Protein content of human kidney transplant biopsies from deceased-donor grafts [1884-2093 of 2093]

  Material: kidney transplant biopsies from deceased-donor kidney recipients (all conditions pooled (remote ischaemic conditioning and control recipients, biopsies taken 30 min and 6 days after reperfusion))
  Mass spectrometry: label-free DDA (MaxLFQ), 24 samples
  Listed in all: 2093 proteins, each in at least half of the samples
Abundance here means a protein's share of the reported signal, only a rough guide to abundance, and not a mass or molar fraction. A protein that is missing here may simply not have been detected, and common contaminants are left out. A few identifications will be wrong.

Gene	Abundance (ppm)	Seen in
ATAD3B/ATAD3A	7.1	17/24
LGALS2	7	15/24
NIPSNAP2	7	19/24
RAC1	7	21/24
MUC13	7	12/24
PPBP	7	13/24
BDH1	6.9	13/24
SLC22A6	6.9	13/24
ZNF638	6.8	18/24
SH3BGRL2	6.8	19/24
TPM4	6.8	23/24
KLC1	6.8	16/24
ZC3HAV1	6.7	24/24
LIMCH1	6.7	23/24
IARS2	6.7	14/24
RAP1A	6.7	16/24
GSTT1	6.7	13/24
PCDH1	6.7	15/24
RPL26L1/RPL26	6.6	18/24
BLVRA	6.6	17/24
ARF5	6.6	13/24
TES	6.6	17/24
SYNPO2L	6.6	18/24
MTX2	6.6	17/24
ITSN1	6.6	22/24
PLEKHA7	6.5	14/24
PKP4/CTNND2	6.5	17/24
CPSF7	6.5	19/24
PCNA	6.5	12/24
NUDT3	6.5	19/24
TMOD1	6.4	14/24
CDH1	6.4	14/24
RTN4	6.4	14/24
AAK1	6.4	16/24
MRPL50	6.3	14/24
DNAJB2	6.3	15/24
C1orf198	6.3	18/24
MECR	6.3	16/24
NDUFA11	6.3	18/24
LAMTOR2	6.3	17/24
SNCA	6.2	13/24
PHLDB2	6.2	13/24
RPL24	6.2	22/24
IGLV1-47	6.2	23/24
CALD1	6.1	16/24
NCK1	6.1	21/24
RPL35	6.1	19/24
A1CF	6.1	19/24
HLA-DPA1	6	17/24
USH1C	6	13/24
STAU1	6	22/24
CCDC9	6	18/24
CASK	6	16/24
SPON1	6	18/24
FLYWCH2/FLYWCH1	6	16/24
NDUFA9	5.9	17/24
HSPH1	5.9	15/24
PFN2	5.9	20/24
ESYT1	5.9	12/24
BSDC1	5.9	14/24
KLKB1	5.8	19/24
C4B	5.8	13/24
SPTA1	5.8	19/24
SLPI	5.8	12/24
TMF1	5.8	16/24
SRSF11	5.8	18/24
NUMB	5.7	13/24
GON7	5.7	14/24
ADD3	5.7	13/24
RPS17	5.6	13/24
SEC61B	5.6	22/24
AP1B1	5.5	12/24
KPNB1	5.5	17/24
CDH5	5.5	23/24
IRF2BP2	5.5	12/24
CLPX	5.4	16/24
ARL6IP5	5.4	18/24
WASHC3	5.4	15/24
NUBP1	5.4	14/24
LSM14A	5.4	16/24
SNW1	5.3	24/24
GNAI2/GNAI1	5.3	15/24
MRPL11	5.3	18/24
PYCARD	5.3	15/24
TP53I3	5.2	15/24
DGLUCY	5.2	15/24
EPN2	5.1	24/24
BUB3	5.1	14/24
RAD21	5.1	12/24
PAF1	5.1	18/24
ACOX2	5	15/24
SNAPIN	5	15/24
ACTR1B	4.9	18/24
CLNS1A	4.9	13/24
MOCS1	4.9	15/24
HMOX1	4.8	13/24
VAMP3	4.8	16/24
U2AF1	4.8	17/24
PPP1CA	4.8	16/24
PALS1	4.8	14/24
TNS3	4.7	13/24
LAMA2	4.7	23/24
FDX2	4.7	14/24
SH3GLB2	4.7	18/24
TIMP3	4.6	15/24
MZB1	4.6	12/24
SLC7A8	4.6	20/24
IL16	4.6	14/24
ROCK2	4.6	17/24
RPS15A	4.6	13/24
PSMD14	4.5	13/24
CYB5R1	4.5	13/24
RAB11FIP1	4.5	13/24
PGD	4.5	13/24
MRPS28	4.5	17/24
MT-ND4	4.5	16/24
HSPA12A	4.4	14/24
MPO	4.3	13/24
ARHGAP17	4.3	15/24
ENPP4	4.3	15/24
RAB29	4.3	13/24
PLBD1	4.3	13/24
CDC42EP4	4.2	15/24
SARS2	4.2	14/24
MFAP4	4.2	15/24
ZNF207	4.2	17/24
CPT1A	4.1	19/24
MAPK1	4.1	15/24
SPTB	4.1	19/24
CPNE3/CPNE8/CPNE5/…	4.1	15/24
FGL1	4	12/24
PLEKHO2	4	20/24
GARS1	4	14/24
NUP153	3.9	18/24
VPS4B	3.9	17/24
FABP4	3.9	12/24
ACAD10	3.9	13/24
NUFIP2	3.8	19/24
PTPA	3.8	21/24
FXN	3.8	12/24
CDK5RAP3	3.7	17/24
PPP4C	3.7	12/24
RAB18	3.7	15/24
STK24	3.7	15/24
IGFBP2	3.6	12/24
SYNJ2BP	3.6	16/24
GAR1	3.6	18/24
SLC22A8	3.6	14/24
TMED4	3.6	14/24
RPL32	3.5	14/24
SLC35F6	3.5	18/24
RPS24	3.5	12/24
MMP9	3.5	18/24
HMGN2	3.4	15/24
COPG1	3.4	18/24
TIAL1	3.3	14/24
PARP1	3.3	13/24
CES1	3.3	16/24
MRPL53	3.2	17/24
NUP43	3.2	13/24
PRKRA	3.2	14/24
SNCG	3.2	15/24
CALCOCO2	3.1	14/24
PGPEP1	3.1	13/24
REEP6	3	17/24
COMMD6	3	13/24
PTPN11	3	12/24
CFP	2.9	12/24
PRKAR2B	2.9	19/24
AP2B1	2.9	12/24
CALCOCO1	2.9	15/24
COBL	2.9	21/24
SAMHD1	2.9	15/24
HMGN1	2.8	16/24
PARD6B	2.8	12/24
FLNC	2.7	23/24
HSD11B2	2.7	12/24
PSMD7	2.7	13/24
C19orf25	2.6	12/24
LTBP2	2.6	17/24
EPCAM	2.5	12/24
KIF13B/KIF13A	2.4	18/24
XDH	2.4	13/24
HYPK	2.4	15/24
FARSA	2.4	13/24
MUSTN1	2.1	14/24
MRPL41	2.1	12/24
SELENOH	2	12/24
MIA2	2	13/24
REG3A	2	13/24
MT-CO1	2	13/24
SYNM	2	13/24
PIR	1.9	17/24
OSBP	1.8	12/24
HMOX2	1.8	12/24
GPS1	1.7	13/24
PFKM	1.7	16/24
CAND1	1.6	12/24
LARP1	1.5	13/24
ANKRD2	1.5	15/24
CAPN1	1.4	12/24
ACTN2	1.4	22/24
PDLIM3	1.1	15/24
NEB	1.1	24/24
MYL3	0.94	14/24
XIRP1	0.86	17/24
PRKDC	0.72	14/24
ENO3	0.28	17/24
MB	0.25	18/24
MYH7	0.12	14/24